== Samd4a Protein Smaug homolog 1 in Rattus norvegicus ==

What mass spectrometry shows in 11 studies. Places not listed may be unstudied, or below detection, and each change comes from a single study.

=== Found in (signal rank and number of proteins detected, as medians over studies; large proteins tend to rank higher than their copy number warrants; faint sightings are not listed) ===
  testis [no. 2800 of 4200 (2 studies, 2000 to 3700)]
  spermatocytes [no. 2900 of 4300 (1 study)]
  NR8383 cells [no. 3500 of 6000 (1 study)]
  spermatids [no. 2900 of 4200 (1 study)]
  primitive heart tube [no. 4000 of 7100 (1 study)]
  heart [no. 3800 of 6500 (2 studies, 3500 to 4200)]
  bone marrow mesenchymal stromal cells [no. 4900 of 7300 (1 study)]

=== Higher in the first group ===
  membrane-enriched fraction of rat L6 myoblast cell line differentiated into myotubes | 3 days of differentiation vs undifferentiated myoblasts | 1.3-fold (n=3)
  membrane-enriched fraction of rat L6 myoblast cell line differentiated into myotubes | 7-day myotubes vs undifferentiated myoblasts | 1.4-fold (n=3)

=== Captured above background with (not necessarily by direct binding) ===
  RNA-interactome-capture pull-downs from cultured neonatal rat cardiomyocytes | UV crosslinked vs non-crosslinked, phenylephrine-treated cells | 19-fold (n=2)

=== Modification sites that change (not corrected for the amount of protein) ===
  S191 phosphorylation (B5DF21): differentiated rat L6 myotubes | thapsigargin vs untreated | 2.3-fold higher (n=4)
  S472 phosphorylation (B5DF21): differentiated rat L6 myotubes | aripiprazole vs untreated | 1.5-fold lower (n=4)
  S67 phosphorylation (B5DF21): differentiated rat L6 myotubes | aripiprazole vs untreated | 1.8-fold lower (n=4)
  S67 phosphorylation (B5DF21): differentiated rat L6 myotubes | hyperosmotic stress vs untreated | 2.2-fold higher (n=3)
  T323 phosphorylation (B5DF21): differentiated rat L6 myotubes | hyperosmotic stress vs untreated | 1.7-fold higher (n=3)